Title: Rnpc3, RNA-binding region-containing protein 3, Mus musculus

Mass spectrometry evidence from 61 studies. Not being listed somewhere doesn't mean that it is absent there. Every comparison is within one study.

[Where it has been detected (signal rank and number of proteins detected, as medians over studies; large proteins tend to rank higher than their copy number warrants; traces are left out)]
* MIN6 cells: rank 440 of 8300 (1 study)
* activated CD4+ T cells: rank 2500 of 4800 (1 study)
* testis: rank 3300 of 8600 (1 study)
* naive CD4+ T cells: rank 2800 of 4500 (1 study)
* embryo head: rank 3600 of 7400 (1 study)
* B cells: rank 3600 of 7200 (2 studies, 2700 to 4500)
* hepatoma cells: rank 4000 of 8600 (1 study)
* E0771 cells: rank 3400 of 6000 (1 study)
* round spermatids: rank 3700 of 7000 (1 study)
* retina: rank 3700 of 6900 (2 studies)
* ML-1 cells: rank 3800 of 7000 (1 study)
* Th2 cells: rank 3900 of 7200 (2 studies, 3600 to 4100)
* lymph node T cells: rank 3900 of 7000 (1 study)
* pluripotent stem cells: rank 3900 of 7000 (1 study)
* spleen: rank 4100 of 7600 (2 studies, 3700 to 4500)
* embryonic stem cells: rank 4000 of 7000 (6 studies, 3300 to 4400)
* bone marrow inflammatory monocytes: rank 3900 of 6700 (1 study)
* CD8+ T cells: rank 4000 of 6900 (4 studies, 3700 to 4400)
* spermatogonia: rank 3800 of 5900 (2 studies, 3100 to 4400)
* T cells: rank 4000 of 6800 (2 studies, 3100 to 5000)
* CD4+ T cells: rank 4200 of 7400 (3 studies, 3300 to 5400)
* MutuDC cells: rank 3600 of 5200 (1 study)
* glomeruli: rank 4900 of 9700 (1 study)
* spermatocytes: rank 4200 of 7000 (1 study)
* microglia: rank 4300 of 7000 (3 studies, 2900 to 4600)
* mini-oocytes: rank 4100 of 6000 (1 study)
* CGR8 cells: rank 4200 of 6000 (1 study)
* somites: rank 4800 of 7800 (1 study)
* blood progenitor cells: rank 4900 of 8300 (1 study)
* IMG microglial cells: rank 4800 of 7800 (2 studies, 4200 to 5400)
* Hepa 1-6 cells: rank 5000 of 7800 (1 study)
* posterior presomitic mesoderm: rank 5000 of 7800 (1 study)
* thymus: rank 5300 of 8000 (1 study)
* anterior presomitic mesoderm: rank 5200 of 7500 (1 study)
* embryonic fibroblasts: rank 5500 of 8200 (3 studies, 4800 to 5800)

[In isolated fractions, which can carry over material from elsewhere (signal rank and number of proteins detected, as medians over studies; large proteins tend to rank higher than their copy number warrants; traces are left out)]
* pluripotent stem cells, chromatin: rank 1400 of 5600 (1 study)
* embryonic stem cells, nucleus: rank 1900 of 6700 (1 study)

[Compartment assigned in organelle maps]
* nucleus: liver

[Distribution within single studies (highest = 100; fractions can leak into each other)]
* fractions of neural stem cells: nucleus 100, cytosol 27, whole 27

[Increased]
* CRM12 C. rodentium-attached cells (6 dpi) vs uninfected — EpCAM+ colonic epithelial cells sorted from distal colon of C57BL/6 mice — 1.3x (n=3)
* 4F mini-oocytes (day 21) vs in vivo fully grown oocytes — oocyte-like cells (mini-oocytes) induced in culture from mouse embryonic stem cells vs fully grown oocytes collected from ovaries of mice — 3x (n=3)
* 8F mini-oocytes (day 21) vs in vivo fully grown oocytes — oocyte-like cells (mini-oocytes) induced in culture from mouse embryonic stem cells vs fully grown oocytes collected from ovaries of mice — 2.1x (n=3)
* Stra8-Cre Rnu11 (U11 snRNA) knockout vs control — testes of postnatal day 14 mice — 1.5x (n=3)

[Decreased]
* LPS + IL-4 stimulation vs naive — primary B cells from mouse lymph nodes, activated in culture — 2x (n=3)
* activated vs naive — primary B cells from mouse lymph nodes — 2.3x (n=3)
* LPS and IL-4 (24 h) vs naive — CD19+ B cells sorted from lymph nodes of adult C57BL/6 mice — 1.5x (n=3)
* anti-CD40 (40 h) vs naive — B cells purified from lymph nodes of adult C57BL/6 mice — 2x (n=3)
* Compound 27 Elovl1 inhibitor (5 days) vs vehicle — cytoplasmic fraction of bone marrow cells from INR leukemic mice co-cultured with bone marrow endothelial cells — 1.6x (n=3)
* Compound 27 Elovl1 inhibitor (7 days) vs vehicle — membrane fraction of bone marrow cells from INR leukemic mice co-cultured with bone marrow endothelial cells — 1.7x (n=3)
* CD3/CD28 stimulation for 48 h vs not stimulated, Foxk1 knockout — CD8+ T cells from wild-type mice — 1.5x (n=4)

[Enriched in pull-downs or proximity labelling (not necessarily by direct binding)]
* FLAG-Egr1-uORF pull-down vs NIF control pull-down, without cLTP — anti-FLAG pull-downs from cultured mouse primary neurons — quantified only in uORF basal (n=3)
* FLAG-Egr1-uORF pull-down vs NIF control pull-down, with 1 h cLTP — anti-FLAG pull-downs from cultured mouse primary neurons — quantified only in uORF cLTP (n=3)

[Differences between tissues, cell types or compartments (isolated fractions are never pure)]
* lung vs liver, ZT7 — Mus musculus nuclear extract — 3.8x lower (n=3)
* nucleus vs whole cell input — mouse neural stem cells — 3.7x higher (n=4)
* nucleus vs cytosol — mouse neural stem cells — 3.4x higher (n=4)

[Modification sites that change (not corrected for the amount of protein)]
* S108 phosphorylation (Q3UZ01): JAK2 V617F vs wild-type JAK2, both untreated — mouse Ba/F3 pro-B cells expressing JAK2 — 2.3x lower (n=4)
* S108 phosphorylation (Q3UZ01): TrkC D240A;D242A knock-in vs wild type — cortex of 4-6 week-old mice — 1.3x lower (n=4)
* S347 phosphorylation (Q3UZ01): ruxolitinib and EPO vs EPO alone, wild-type JAK2 — mouse Ba/F3 pro-B cells expressing JAK2 — 1.8x higher (n=4)